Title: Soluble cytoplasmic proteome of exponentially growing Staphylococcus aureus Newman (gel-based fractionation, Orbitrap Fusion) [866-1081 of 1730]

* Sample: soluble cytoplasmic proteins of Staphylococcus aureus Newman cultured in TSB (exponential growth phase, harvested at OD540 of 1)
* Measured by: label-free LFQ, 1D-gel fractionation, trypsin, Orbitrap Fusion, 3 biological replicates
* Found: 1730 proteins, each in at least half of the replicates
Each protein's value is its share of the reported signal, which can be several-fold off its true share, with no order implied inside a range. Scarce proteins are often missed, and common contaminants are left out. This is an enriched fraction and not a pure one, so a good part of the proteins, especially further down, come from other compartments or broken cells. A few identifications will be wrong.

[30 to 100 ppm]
{"Id": "gi|151220215", "Description": "recombination protein F"}
{"Id": "gi|151220225", "Description": "hypothetical protein NWMN_0013"}
{"Id": "gi|151220233", "Description": "metallo-beta-lactamase superfamily protein"}
{"Id": "gi|151220240", "Description": "metallo-beta-lactamase superfamily protein"}
{"Id": "gi|151220251", "Description": "hypothetical protein NWMN_0039"}
{"Id": "gi|151220294", "Description": "deoxyribose-phosphate aldolase"}
{"Id": "gi|151220300", "Description": "hypothetical protein NWMN_0088"}
{"Id": "gi|151220311", "Description": "capsular polysaccharide biosynthesis protein CapE"}
{"Id": "gi|151220313", "Description": "capsular polysaccharide synthesis enzyme CapG"}
{"Id": "gi|151220322", "Description": "capsular polysaccharide biosynthesis protein CapP"}
{"Id": "gi|151220385", "Description": "ABC transporter substrate-binding protein"}
{"Id": "gi|151220405", "Description": "cell wall biosynthesis protein ScdA"}
{"Id": "gi|151220412", "Description": "6-phospho-beta-glucosidase"}
{"Id": "gi|151220432", "Description": "hypothetical protein NWMN_0220"}
{"Id": "gi|151220472", "Description": "N-acetylmannosamine-6-phosphate 2-epimerase"}
{"Id": "gi|151220479", "Description": "hypothetical protein NWMN_0267"}
{"Id": "gi|151220527", "Description": "NADH-dependent flavin oxidoreductase Oye family protein"}
{"Id": "gi|151220543", "Description": "luciferase-like monooxygenase"}
{"Id": "gi|151220547", "Description": "hypothetical protein NWMN_0335"}
{"Id": "gi|151220559", "Description": "hypothetical protein NWMN_0347"}
{"Id": "gi|151220565", "Description": "chromosome partioning ParB family protein"}
{"Id": "gi|151220566", "Description": "hypothetical protein NWMN_0354"}
{"Id": "gi|151220586", "Description": "sodium:dicarboxylate symporter family protein"}
{"Id": "gi|151220599", "Description": "hypothetical protein NWMN_0387"}
{"Id": "gi|151220625", "Description": "hypothetical protein NWMN_0413"}
{"Id": "gi|151220643", "Description": "MutT domain-containing protein"}
{"Id": "gi|151220649", "Description": "glutamate synthase subunit beta"}
{"Id": "gi|151220651", "Description": "alpha,alpha-phosphotrehalase"}
{"Id": "gi|151220653", "Description": "acetyltransferase, GNAT family protein"}
{"Id": "gi|151220656", "Description": "recombination protein RecR"}
{"Id": "gi|151220664", "Description": "hypothetical protein NWMN_0452"}
{"Id": "gi|151220670", "Description": "4-diphosphocytidyl-2-C-methyl-D-erythritol kinase"}
{"Id": "gi|151220672", "Description": "hypothetical protein NWMN_0460"}
{"Id": "gi|151220695", "Description": "pyrimidine nucleoside transport protein"}
{"Id": "gi|151220742", "Description": "hypothetical protein NWMN_0530"}
{"Id": "gi|151220743", "Description": "hypothetical protein NWMN_0531"}
{"Id": "gi|151220747", "Description": "hypothetical protein NWMN_0535"}
{"Id": "gi|151220756", "Description": "uracil-DNA glycosylase"}
{"Id": "gi|151220795", "Description": "hypothetical protein NWMN_0583"}
{"Id": "gi|151220799", "Description": "hypothetical protein NWMN_0587"}
{"Id": "gi|151220804", "Description": "site-specific recombinase"}
{"Id": "gi|151220821", "Description": "teichoic acid biosynthesis protein B"}
{"Id": "gi|151220822", "Description": "glycosyltransferase tagX"}
{"Id": "gi|151220823", "Description": "glycerol-3-phosphate cytidylyltransferase"}
{"Id": "gi|151220824", "Description": "penicillin-binding protein 4"}
{"Id": "gi|151220826", "Description": "hypothetical protein NWMN_0614"}
{"Id": "gi|151220831", "Description": "dihydroxyacetone kinase subunit DhaK"}
{"Id": "gi|151220868", "Description": "cobalamin synthesis protein, P47K family protein"}
{"Id": "gi|151220872", "Description": "hypothetical protein NWMN_0660"}
{"Id": "gi|151220879", "Description": "fructose operon transcriptional regulator"}
{"Id": "gi|151220880", "Description": "fructose 1-phosphate kinase"}
{"Id": "gi|151220891", "Description": "hypothetical protein NWMN_0679"}
{"Id": "gi|151220902", "Description": "osmoprotectant ABC transporter ATP-binding protein"}
{"Id": "gi|151220904", "Description": "histidinol-phosphate aminotransferase"}
{"Id": "gi|151220905", "Description": "hypothetical protein NWMN_0693"}
{"Id": "gi|151220922", "Description": "hypothetical protein NWMN_0710"}
{"Id": "gi|151220937", "Description": "hypothetical protein NWMN_0725"}
{"Id": "gi|151220943", "Description": "TPR domain-containing protein"}
{"Id": "gi|151220946", "Description": "hypothetical protein NWMN_0734"}
{"Id": "gi|151220970", "Description": "extracellular matrix and plasma binding protein"}
{"Id": "gi|151220983", "Description": "OsmC-like protein"}
{"Id": "gi|151220988", "Description": "glycine cleavage system protein H"}
{"Id": "gi|151220992", "Description": "ABC transporter ATP-binding protein"}
{"Id": "gi|151221000", "Description": "nitrogen fixation protein NifU-like protein"}
{"Id": "gi|151221004", "Description": "hypothetical protein NWMN_0792"}
{"Id": "gi|151221011", "Description": "hypothetical protein NWMN_0799"}
{"Id": "gi|151221035", "Description": "hypothetical protein NWMN_0823"}
{"Id": "gi|151221062", "Description": "hypothetical protein NWMN_0850"}
{"Id": "gi|151221080", "Description": "adaptor protein"}
{"Id": "gi|151221099", "Description": "diacylglycerol glucosyltransferase"}
{"Id": "gi|151221104", "Description": "serine protease HtrA"}
{"Id": "gi|151221177", "Description": "spermidine/putrescine ABC transporter ATP-binding protein"}
{"Id": "gi|151221181", "Description": "hypothetical protein NWMN_0969"}
{"Id": "gi|151221202", "Description": "hypothetical protein NWMN_0990"}
{"Id": "gi|151221207", "Description": "phage anti-repressor protein"}
{"Id": "gi|151221263", "Description": "ribonuclease HIII"}
{"Id": "gi|151221270", "Description": "excinuclease ABC subunit C"}
{"Id": "gi|151221277", "Description": "hypothetical protein NWMN_1065"}
{"Id": "gi|151221284", "Description": "hypothetical protein NWMN_1072"}
{"Id": "gi|151221306", "Description": "cell division protein FtsQ"}
{"Id": "gi|151221309", "Description": "hypothetical protein NWMN_1097"}
{"Id": "gi|151221313", "Description": "hypothetical protein NWMN_1101"}
{"Id": "gi|151221343", "Description": "hypothetical protein NWMN_1131"}
{"Id": "gi|151221344", "Description": "ribulose-phosphate 3-epimerase"}
{"Id": "gi|151221345", "Description": "hypothetical protein NWMN_1133"}
{"Id": "gi|151221349", "Description": "ATP-dependent DNA helicase RecG"}
{"Id": "gi|151221350", "Description": "fatty acid biosynthesis transcriptional regulator"}
{"Id": "gi|151221361", "Description": "16S rRNA-processing protein RimM"}
{"Id": "gi|151221362", "Description": "tRNA (guanine-N(1)-)-methyltransferase"}
{"Id": "gi|151221366", "Description": "ribonuclease HII"}
{"Id": "gi|151221389", "Description": "ribosomal protein L7Ae"}
{"Id": "gi|151221402", "Description": "hypothetical protein NWMN_1190"}
{"Id": "gi|151221423", "Description": "tRNA delta(2)-isopentenylpyrophosphate transferase"}
{"Id": "gi|151221426", "Description": "hypothetical protein NWMN_1214"}
{"Id": "gi|151221440", "Description": "hypothetical protein NWMN_1228"}
{"Id": "gi|151221463", "Description": "LexA repressor"}
{"Id": "gi|151221467", "Description": "hypothetical protein NWMN_1255"}
{"Id": "gi|151221469", "Description": "exonuclease SbcD"}
{"Id": "gi|151221483", "Description": "hypothetical protein NWMN_1271"}
{"Id": "gi|151221496", "Description": "tryptophan synthase subunit beta"}
{"Id": "gi|151221519", "Description": "dihydrodipicolinate reductase"}
{"Id": "gi|151221520", "Description": "tetrahydrodipicolinate acetyltransferase"}
{"Id": "gi|151221533", "Description": "hypothetical protein NWMN_1321"}
{"Id": "gi|151221546", "Description": "methionine sulfoxide reductase B"}
{"Id": "gi|151221555", "Description": "hypothetical protein NWMN_1343"}
{"Id": "gi|151221560", "Description": "threonine dehydratase"}
{"Id": "gi|151221568", "Description": "hypothetical protein NWMN_1356"}
{"Id": "gi|151221572", "Description": "Holliday junction-specific endonuclease"}
{"Id": "gi|151221575", "Description": "hypothetical protein NWMN_1363"}
{"Id": "gi|151221591", "Description": "heptaprenyl diphosphate synthase component II"}
{"Id": "gi|151221614", "Description": "hypothetical protein NWMN_1402"}
{"Id": "gi|151221617", "Description": "integrase/recombinase XerD"}
{"Id": "gi|151221619", "Description": "ADP-ribose pyrophosphatase"}
{"Id": "gi|151221623", "Description": "hypothetical protein NWMN_1411"}
{"Id": "gi|151221625", "Description": "transcriptional regulator AraC family protein"}
{"Id": "gi|151221626", "Description": "alpha-D-1,4-glucosidase"}
{"Id": "gi|151221647", "Description": "hypothetical protein NWMN_1435"}
{"Id": "gi|151221666", "Description": "50S ribosomal protein L33"}
{"Id": "gi|151221685", "Description": "hypothetical protein NWMN_1473"}
{"Id": "gi|151221703", "Description": "competence protein ComEB required for DNA binding and uptake"}
{"Id": "gi|151221706", "Description": "hypothetical protein NWMN_1494"}
{"Id": "gi|151221709", "Description": "hypothetical protein NWMN_1497"}
{"Id": "gi|151221710", "Description": "shikimate 5-dehydrogenase"}
{"Id": "gi|151221718", "Description": "LamB/YcsF family protein"}
{"Id": "gi|151221719", "Description": "acetyl-CoA biotin carboxylase"}
{"Id": "gi|151221729", "Description": "Holliday junction resolvase-like protein"}
{"Id": "gi|151221737", "Description": "luciferase family protein"}
{"Id": "gi|151221747", "Description": "D-tyrosyl-tRNA(Tyr) deacylase"}
{"Id": "gi|151221782", "Description": "hypothetical protein NWMN_1570"}
{"Id": "gi|151221790", "Description": "replication initiation and membrane attachment protein"}
{"Id": "gi|151221798", "Description": "alkaline phosphatase synthesis transcriptional regulatory protein"}
{"Id": "gi|151221809", "Description": "DNA polymerase III, alpha subunit"}
{"Id": "gi|151221826", "Description": "glycerophosphoryl diester phosphodiesterase"}
{"Id": "gi|151221838", "Description": "acetyl-CoA synthetase"}
{"Id": "gi|151221851", "Description": "hypothetical protein NWMN_1639"}
{"Id": "gi|151221858", "Description": "ribosomal small subunit pseudouridine synthase A"}
{"Id": "gi|151221860", "Description": "hypothetical protein NWMN_1648"}
{"Id": "gi|151221874", "Description": "riboflavin biosynthesis protein RibD"}
{"Id": "gi|151221897", "Description": "o-succinylbenzoic acid synthetase"}
{"Id": "gi|151221898", "Description": "o-succinylbenzoic acid-coa ligase"}
{"Id": "gi|151221934", "Description": "hypothetical protein NWMN_1722"}
{"Id": "gi|151221952", "Description": "DNA-binding response regulator"}
{"Id": "gi|151221966", "Description": "D-isomer specific 2-hydroxyacid dehydrogenase family protein"}
{"Id": "gi|151221976", "Description": "hypothetical protein NWMN_1764"}
{"Id": "gi|151222026", "Description": "phage integrase"}
{"Id": "gi|151222028", "Description": "hypothetical protein NWMN_1816"}
{"Id": "gi|151222031", "Description": "low molecular weight phosphotyrosine protein phosphatase"}
{"Id": "gi|151222059", "Description": "staphopain thiol proteinase"}
{"Id": "gi|151222065", "Description": "prephenate dehydratase"}
{"Id": "gi|151222141", "Description": "succinyl-diaminopimelate desuccinylase"}
{"Id": "gi|151222170", "Description": "hypothetical protein NWMN_1958"}
{"Id": "gi|151222205", "Description": "hypothetical protein NWMN_1993"}
{"Id": "gi|151222214", "Description": "hypothetical protein NWMN_2002"}
{"Id": "gi|151222255", "Description": "hypothetical protein NWMN_2043"}
{"Id": "gi|151222256", "Description": "hypothetical protein NWMN_2044"}
{"Id": "gi|151222259", "Description": "mannose-6-phosphate isomerase, class I"}
{"Id": "gi|151222271", "Description": "mannitol-specific IIA component"}
{"Id": "gi|151222277", "Description": "arginase"}
{"Id": "gi|151222299", "Description": "hypothetical protein NWMN_2087"}
{"Id": "gi|151222305", "Description": "6-phospho-beta-galactosidase"}
{"Id": "gi|151222312", "Description": "lactose phosphotransferase system repressor"}
{"Id": "gi|151222313", "Description": "NAD-dependent deacetylase"}
{"Id": "gi|151222316", "Description": "aldo/keto reductase family protein"}
{"Id": "gi|151222327", "Description": "hypothetical protein NWMN_2115"}
{"Id": "gi|151222342", "Description": "translation initiation factor IF-1"}
{"Id": "gi|151222344", "Description": "preprotein translocase subunit SecY"}
{"Id": "gi|151222367", "Description": "xanthine/uracil permeases family protein"}
{"Id": "gi|151222369", "Description": "GCN5-related N-acetyltransferase"}
{"Id": "gi|151222380", "Description": "molybdenum cofactor biosynthesis protein A"}
{"Id": "gi|151222381", "Description": "molybdopterin-guanine dinucleotide biosynthesis protein MobA"}
{"Id": "gi|151222384", "Description": "molybdopterin-guanine dinucleotide biosynthesis protein B"}
{"Id": "gi|151222392", "Description": "formate dehydrogenase accessory protein"}
{"Id": "gi|151222395", "Description": "inosine-uridine preferring nucleoside hydrolase family protein"}
{"Id": "gi|151222405", "Description": "urease accessory protein UreG"}
{"Id": "gi|151222408", "Description": "hypothetical protein NWMN_2196"}
{"Id": "gi|151222421", "Description": "hypothetical protein NWMN_2209"}
{"Id": "gi|151222423", "Description": "cell envelope-related transcriptional attenuator"}
{"Id": "gi|151222424", "Description": "inositol monophosphatase family protein"}
{"Id": "gi|151222437", "Description": "phosphosugar-binding transcriptional regulator"}
{"Id": "gi|151222448", "Description": "hypothetical protein NWMN_2236"}
{"Id": "gi|151222450", "Description": "hypothetical protein NWMN_2238"}
{"Id": "gi|151222462", "Description": "hypothetical protein NWMN_2250"}
{"Id": "gi|151222466", "Description": "hypothetical protein NWMN_2254"}
{"Id": "gi|151222467", "Description": "transcriptional regulator TetR family protein"}
{"Id": "gi|151222483", "Description": "acetyltransferase, GNAT family protein"}
{"Id": "gi|151222486", "Description": "pyridine nucleotide-disulfide oxidoreductase family protein"}
{"Id": "gi|151222495", "Description": "hypothetical protein NWMN_2283"}
{"Id": "gi|151222497", "Description": "hypothetical protein NWMN_2285"}
{"Id": "gi|151222498", "Description": "MarR family regulatory protein"}
{"Id": "gi|151222503", "Description": "transcriptional regulator DegU family protein"}
{"Id": "gi|151222520", "Description": "protein-disulfide isomerase"}
{"Id": "gi|151222524", "Description": "amino acid ABC transporter permease"}
{"Id": "gi|151222543", "Description": "glycerate kinase"}
{"Id": "gi|151222547", "Description": "hypothetical protein NWMN_2335"}
{"Id": "gi|151222559", "Description": "glycine betaine/L-proline transport ATP-binding subunit"}
{"Id": "gi|151222562", "Description": "para-nitrobenzyl esterase chain A"}
{"Id": "gi|151222565", "Description": "ABC transporter ATP-binding protein"}
{"Id": "gi|151222588", "Description": "hypothetical protein NWMN_2376"}
{"Id": "gi|151222599", "Description": "hydrolase"}
{"Id": "gi|151222635", "Description": "hydrolase"}
{"Id": "gi|151222638", "Description": "sortase"}
{"Id": "gi|151222649", "Description": "PTS system, glucose-specific IIABC component"}
{"Id": "gi|151222653", "Description": "transcriptional regulator LysR family protein"}
{"Id": "gi|151222659", "Description": "methylated-DNA-protein-cysteine methyltransferase"}
{"Id": "gi|151222667", "Description": "galactoside O-acetyltransferase"}
{"Id": "gi|151222673", "Description": "squalene synthase"}
{"Id": "gi|151222683", "Description": "TetR family regulatory protein"}
{"Id": "gi|151222690", "Description": "oxidoreductase"}
{"Id": "gi|151222702", "Description": "hypothetical protein NWMN_2490"}
{"Id": "gi|151222706", "Description": "aspartate alpha-decarboxylase"}
{"Id": "gi|151222724", "Description": "metallo-beta-lactamase superfamily protein"}
{"Id": "gi|151222729", "Description": "precorrin-2 dehydrogenase"}
{"Id": "gi|151222736", "Description": "DNA-binding response regulator"}
{"Id": "gi|151222770", "Description": "hypothetical protein NWMN_2558"}
{"Id": "gi|151222803", "Description": "hypothetical protein NWMN_2591"}
{"Id": "gi|151222808", "Description": "N-acetyltransferase family protein"}